## Brain metabolites in Aldh7a1 knockout versus wild-type mice

Whole brains from adult Aldh7a1-/- and wild-type mice on a standard diet (0.9% lysine, 18 ppm pyridoxine) were compared by HILIC LC-MS. ALDH7A1 converts alpha-aminoadipic semialdehyde, which cyclizes to piperideine-6-carboxylate (P6C), into aminoadipate. Both the saccharopine and pipecolate routes of lysine breakdown pass through this step. Human ALDH7A1 deficiency causes pyridoxine-dependent epilepsy.

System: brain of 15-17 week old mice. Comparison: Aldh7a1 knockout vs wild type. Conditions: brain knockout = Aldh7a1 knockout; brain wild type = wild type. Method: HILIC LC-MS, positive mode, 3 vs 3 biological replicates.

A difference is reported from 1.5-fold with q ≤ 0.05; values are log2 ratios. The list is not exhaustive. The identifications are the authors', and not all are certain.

Of 186 compounds compared, 5 were higher and 4 lower in “brain knockout” than in “brain wild type”.

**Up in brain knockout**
* Piperideine-6-carboxylic acid or Piperideine-2-carboxylic acid | +7.6
* Pipecolic acid | +6.6
* Indoxyl sulfate | +1.8
* Saccharopine | +1.0
* Ornithine | +0.7

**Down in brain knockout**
* CAR 5:0-DC | -3.0
* Hypotaurine | -1.4
* Guanidinosuccinic acid | -1.1
* Valine | -0.6

Intermediates upstream of the block rise strongly in knockout brain: the piperideine-carboxylate signal, pipecolic acid and saccharopine. A dicarboxylic C5 acylcarnitine, which would include glutarylcarnitine from the downstream part of the pathway, falls. The piperideine annotation cannot distinguish P6C from its 2-carboxylate isomer.